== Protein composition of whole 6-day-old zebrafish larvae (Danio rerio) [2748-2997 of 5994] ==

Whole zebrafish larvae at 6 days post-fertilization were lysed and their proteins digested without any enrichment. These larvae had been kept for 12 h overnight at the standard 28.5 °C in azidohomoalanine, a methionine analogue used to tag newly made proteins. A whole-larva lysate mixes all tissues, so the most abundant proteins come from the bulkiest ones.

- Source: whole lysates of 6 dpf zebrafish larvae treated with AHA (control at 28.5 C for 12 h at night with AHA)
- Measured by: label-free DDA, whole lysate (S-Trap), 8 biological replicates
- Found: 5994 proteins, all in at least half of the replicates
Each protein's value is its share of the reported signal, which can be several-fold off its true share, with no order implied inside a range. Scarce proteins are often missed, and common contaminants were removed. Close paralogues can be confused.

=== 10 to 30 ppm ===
- A0A0G2KW52 – Nicastrin
- A0A2R8QPK0 – Uncharacterized protein
- abcc2 – ATP-binding cassette, sub-family C (CFTR/MRP), member 2
- abhd11 – sn-1-specific diacylglycerol lipase ABHD11
- abhd16a – Alpha/beta hydrolase domain-containing protein 16A
- ablim2 – Actin-binding LIM protein family, member 2
- acp2 – Acid phosphatase 2, lysosomal
- acsbg2 – Acyl-CoA synthetase bubblegum family member 2
- actn2b – Actinin, alpha 2b
- ano10 – Anoctamin-10
- aprt – Adenine phosphoribosyltransferase
- arl15b – ADP-ribosylation factor-like 15b
- armc6 – Uncharacterized protein
- atad3 – ATPase family AAA domain-containing 3
- atp6v0a1a – V-type proton ATPase subunit a
- bat1 – RNA helicase
- brox – BRO1 domain-containing protein BROX
- cadm1a – Cell adhesion molecule 1a
- cadm2a – Cell adhesion molecule 2a
- calb1 – Calbindin
- camk2a – Calcium/calmodulin-dependent protein kinase
- camkv – CaM kinase-like vesicle-associated protein
- carkd – ATP-dependent (S)-NAD(P)H-hydrate dehydratase
- cb1040 – CTP synthase
- cb344 – Protein quaking-A
- cb585 – B-cell CLL/lymphoma 7 protein family member A
- cdipt – CDP-diacylglycerol--inositol 3-phosphatidyltransferase
- cdk11b – Cyclin-dependent kinase 11B
- celf1 – CUGBP Elav-like family member 1
- cetn4 – Centrin 4
- cfi – Peptidase S1 domain-containing protein
- chchd3 – Coiled-coil-helix-coiled-coil-helix domain-containing 3a
- chchd6 – MICOS complex subunit mic25a
- chd3 – DNA helicase
- chdh – Choline dehydrogenase
- chmp3 – Charged multivesicular body protein 3
- chunp6902 – Splicing factor 3b, subunit 4
- clic5a – Chloride intracellular channel protein
- clpxa – Caseinolytic mitochondrial matrix peptidase chaperone subunit Xa
- cltcl1 – Clathrin heavy chain
- cnpy2 – Canopy FGF-signaling regulator 2
- col5a2a – Collagen, type V, alpha 2a
- comta – Catechol O-methyltransferase
- comtd1 – Catechol-O-methyltransferase domain-containing 1
- copz1 – Coatomer subunit zeta
- coq9 – Ubiquinone biosynthesis protein
- coro7 – Coronin
- crabp1l – Cellular retinoic acid-binding protein 1
- crbpIIb – Cellular retinol-binding protein type II
- crygm2e – Crystallin, gamma M2e
- crygna – Gamma-crystallin N-A
- cspg5a – Chondroitin sulfate proteoglycan 5a
- ctdspl2a – CTD small phosphatase-like protein 2-A
- dgka – Diacylglycerol kinase
- dhrs9 – Dehydrogenase/reductase (SDR family) member 9
- dnajc5ab – DnaJ (Hsp40) homolog, subfamily C, member 5ab
- dnajc6 – DnaJ (Hsp40) homolog, subfamily C, member 6
- dnm3 – Dynamin GTPase
- ebna1bp2 – EBNA1-binding protein 2
- echdc3 – Enoyl-CoA hydratase domain-containing protein 3, mitochondrial
- eif3jb – Eukaryotic translation initiation factor 3 subunit J
- eif4g2a – Eukaryotic translation initiation factor 4, gamma 2a
- emc10 – ER membrane protein complex subunit 10
- emc7 – Endoplasmic reticulum membrane protein complex subunit 7
- exoc2 – Exocyst complex component 2
- f11r.1 – Junctional adhesion molecule 1
- fa97b01 – Ribosomal RNA-processing protein 4
- fa97f07 – Microsomal signal peptidase 12 kDa subunit
- fb16e12 – Claudin
- fb63d12 – UDP-N-acetylglucosamine pyrophosphorylase 1
- fb68e05 – Protein VAC14 homolog
- fb82g02 – Aminoacyl-tRNA hydrolase
- fc54a06 – CTR9 homolog, Paf1/RNA polymerase II complex component
- fd05d02 – Non-specific serine/threonine protein kinase
- fi03e10 – RNA-binding motif protein 25b
- fj46c01 – Atlastin GTPase 1
- fj64g01 – LSM7 homolog, U6 small nuclear RNA and mRNA degradation-associated
- fj66c04 – Ribosome biogenesis regulatory protein
- gas7 – Growth arrest-specific 7
- gb:eh433777 – Plac8 onzin-related protein 1
- gfm1 – Elongation factor G, mitochondrial
- gna11a – Guanine nucleotide-binding protein (G protein), alpha 11a (Gq class)
- gnpda1 – Glucosamine-6-phosphate isomerase
- gns – N-acetylglucosamine-6-sulfatase
- gria2a – Glutamate receptor
- gss – Glutathione synthetase
- gsta.2 – Glutathione transferase
- H13 – Histocompatibility (minor) 13
- hmbsb – Hydroxymethylbilane synthase
- hsp1 – Heat shock 27 kDa protein
- hsp70.1 – Heat shock cognate 70-kd protein, tandem duplicate 2
- ier3ip1 – Immediate early response 3-interacting protein 1
- ik:tdsubc_2c8 – Ribulose-phosphate 3-epimerase
- im:7137623 – 26S proteasome non-ATPase regulatory subunit 5
- inpp5kb – Inositol-polyphosphate 5-phosphatase
- isoc2 – Isochorismatase domain-containing protein 2
- itpa – Inosine triphosphate pyrophosphatase
- iws1 – TFIIS N-terminal domain-containing protein
- kidins220b – Kinase D-interacting substrate of 220 kDa B
- Ku70 – ATP-dependent DNA helicase 2 subunit 1
- Ku80 – X-ray repair cross-complementing protein 5
- lgals9l3 – Galectin
- LOC107590400 – Guanine nucleotide-binding protein subunit gamma
- LOC108179061 – SIN3-HDAC complex-associated factor,-like
- lpin1a – Phosphatidate phosphatase
- lrpap1 – Low density lipoprotein receptor-related protein-associated protein 1
- lsm14a – LSM14 homolog A (SCD6, S. cerevisiae)
- lyric – Metadherin a
- lyst – Lysosomal-trafficking regulator
- map2 – Microtubule-associated protein
- mapksp1 – Ragulator complex protein LAMTOR3
- mcee – Methylmalonyl CoA epimerase
- mg:ab03a02 – PRP4 pre-mRNA-processing factor 4 homolog (yeast)
- mp:zf637-1-000774 – Protein BCCIP homolog
- mrpl1 – Mitochondrial ribosomal protein L1
- mrpl46 – 39S ribosomal protein L46, mitochondrial
- mt-co1 – Cytochrome c oxidase subunit 1
- mtfp1 – Mitochondrial fission process protein 1
- mybbp1a – Myb-binding protein 1A-like protein
- myh7l – Myosin heavy chain 7-like
- nadkd1 – NAD kinase 2, mitochondrial
- NAPA – N-ethylmaleimide sensitive fusion protein attachment protein alpha
- ndufab1a – Acyl carrier protein
- nenf – Neudesin neurotrophic factor
- nfybb – CAAT box DNA-binding protein subunit B
- nlgn2b – Neuroligin 2b
- nmt2 – Glycylpeptide N-tetradecanoyltransferase
- nup214 – Nucleoporin 214
- ostf1 – Osteoclast-stimulating factor 1
- paf1 – RNA polymerase II-associated factor 1 homolog
- PBXA – Pbx4 homeodomain protein
- pck1 – Phosphoenolpyruvate carboxykinase (GTP)
- pdap1a – Pdgfa-associated protein 1a
- pdap1b – Pdgfa-associated protein 1b
- pdcd11 – Programmed cell death 11
- pea15 – 15 kDa phosphoprotein enriched in astrocytes
- pes – Pescadillo
- phf24 – PHD finger protein 24
- pla2g15 – Phospholipase A2, group XV
- plcd1a – Phosphoinositide phospholipase C
- pnpo – Pyridoxal 5'-phosphate synthase
- polr1c – DNA-directed RNA polymerases I and III subunit RPAC1
- prelp – Proline/arginine-rich end leucine-rich repeat protein
- prkcea – Protein kinase C
- prpf3 – Pre-mRNA-splicing factor 3
- pspc1 – Paraspeckle component 1
- ptcd3 – Pentatricopeptide repeat domain-containing protein 3, mitochondrial
- ptges3b – Prostaglandin E synthase 3b (cytosolic)
- rab35a – Ras-related protein Rab-35
- rac2 – Rac family small GTPase 2
- rbms1b – RNA-binding motif, single stranded-interacting protein 1b
- rnls – Renalase, FAD-dependent amine oxidase
- rogdi – Protein rogdi homolog
- rph3ab – Rabphilin 3A homolog (mouse), b
- rps27l – 40S ribosomal protein S27
- rsf1b.1 – Remodeling and spacing factor 1b, tandem duplicate 1
- rtn4ip1 – Reticulon-4-interacting protein 1 homolog, mitochondrial
- sb:cb37 – Sb:cb37
- sb:cb657 – SRA stem-loop-interacting RNA-binding protein
- scpep1 – Carboxypeptidase
- sec31a – Protein transport protein Sec31A
- secp43 – tRNA selenocysteine 1-associated protein 1
- selenow1 – Selenoprotein W, 1
- sept5b – Septin
- serpinf2b – Serpin peptidase inhibitor, clade F (alpha-2 antiplasmin, pigment epithelium-derived factor), member 2b
- sh3gl3a – SH3-domain GRB2-like 3a
- si:bz1d10.2 – Matrin 3-like 1.1
- si:ch1073-13h15.3 – Inactive all-trans-retinol 13,14-reductase-like
- si:ch1073-140o9.2 – Phosphoinositide phospholipase C
- si:ch211-172b12.3 – Cyclin-dependent kinase 17
- si:ch211-214j8.1 – N-acetylated alpha-linked acidic dipeptidase-like 1
- si:ch211-238a12.1 – Tyrosine aminotransferase
- si:ch211-239h19.1 – Pleckstrin homology domain-containing, family A member 5
- si:ch211-51c14.1 – Protein kinase C and casein kinase substrate in neurons protein 3
- si:dkey-183c16.5 – Laminin, beta 1b
- si:dkey-27m7.4 – Si:dkey-27m7.4
- si:dkey-6n6.1 – Si:dkey-6n6.1
- si:dkeyp-109h9.2 – Acyl-CoA synthetase long chain family member 3a
- si:dkeyp-15f12.2 – Actin-related protein 2/3 complex subunit 5
- si:rp71-50c18.1 – Dysferlin
- slc17a6a – Vesicular glutamate transporter 2.2
- slc17a6b – Vesicular glutamate transporter 2.1
- slc7a5 – Solute carrier family 7 member 5
- smndc1 – Survival of motor neuron-related-splicing factor 30
- STAT3b1 – Signal transducer and activator of transcription
- stx4 – Syntaxin 4
- sugt1 – SGT1 homolog, MIS12 kinetochore complex assembly cochaperone
- syt5a – Synaptotagmin Va
- tfam – Transcription factor A, mitochondrial
- thap12a – THAP domain-containing 12a
- tjp2.1 – Tight junction protein 2a (zona occludens 2)
- tln2b – Talin 2b
- tmem256 – Transmembrane protein 256
- tmem35a – Novel acetylcholine receptor chaperone
- tmx4 – Thioredoxin-related transmembrane protein 4
- tns1b – Tensin 1b
- trdn – Triadin
- try – Serine protease 1
- twf1a – Twinfilin actin-binding protein 1a
- twf2 – Twinfilin-2
- ubap2a – Ubiquitin-associated protein 2a
- ube2l3a – Ubiquitin-conjugating enzyme E2L 3a
- vamp1 – VAMP/synaptobrevin
- wbp11 – WW domain-binding protein 11
- wdr3 – WD repeat domain 3
- wu:fa96f08 – Transducin beta-like 2
- wu:fb50e08 – 14 kDa phosphohistidine phosphatase
- wu:fb95e10 – DUF4596 domain-containing protein
- wu:fc49e11 – Sarcoglycan, delta (dystrophin-associated glycoprotein)
- wu:fd16h10 – Transmembrane protein 33
- wu:fj14c10 – Proteasome (Prosome, macropain) 26S subunit, ATPase, 1b
- wu:fv75b10 – Signal transducing adaptor molecule (SH3 domain and ITAM motif) 1
- ykt6 – Synaptobrevin homolog YKT6
- ywhag1 – 14-3-3 protein gamma-1
- yy1 – Transcription factor YY1
- z6-4phr – Cryptochrome circadian regulator 5
- zanl – Zonadhesin,-like
- zgc:101744 – Receptor expression-enhancing protein
- zgc:109889 – Wiskott-Aldrich syndrome protein family member
- zgc:110003 – Tpd52-like 1
- zgc:110843 – Uncharacterized protein LOC541492
- zgc:112271 – Uncharacterized protein LOC553698
- zgc:112290 – Signal recognition particle 14 kDa protein
- zgc:114138 – Isopentenyl-diphosphate Delta-isomerase
- zgc:136220 – BetagammaX-crystallin
- zgc:136455 – Neurotrimin
- zgc:136469 – Synaptophysin
- zgc:136871 – S-adenosylmethionine synthase
- zgc:136930
- zgc:153867
- zgc:153907 – Vesicle-fusing ATPase
- zgc:154049 – Tyrosine-protein kinase
- zgc:158361 – Phytanoyl-CoA 2-hydroxylase-interacting protein-like a
- zgc:56217 – Parvalbumin 3
- zgc:63569
- zgc:63904 – Calcineurin-like EF-hand protein 1
- zgc:66097 – Myosin-binding protein Ha
- zgc:77082 – 4-hydroxy-2-oxoglutarate aldolase, mitochondrial
- zgc:77182 – Purine nucleoside phosphorylase
- zgc:77512 – Eukaryotic translation initiation factor 2B, subunit 2 beta
- zgc:77556 – Paraoxonase
- zgc:77820 – Complex I-B18
- zgc:86660 – Translation initiation factor eIF-2B subunit alpha
- zgc:91927 – Spliceosome-associated factor 1, recruiter of U4/U6.U5 tri-snRNP
- zgc:91996 – X-ray repair-complementing defective repair in Chinese hamster cells 1
- zgc:92148 – DnaJ heat shock protein family (Hsp40) member B6a
- zgc:92347 – Myozenin 1b
- zgc:92502 – Aldo-keto reductase family 7, member A3 (aflatoxin aldehyde reductase)
- zgc:92655 – Mitochondrial ribosomal protein L43
- zgc:92707 – Mitochondrial pyruvate carrier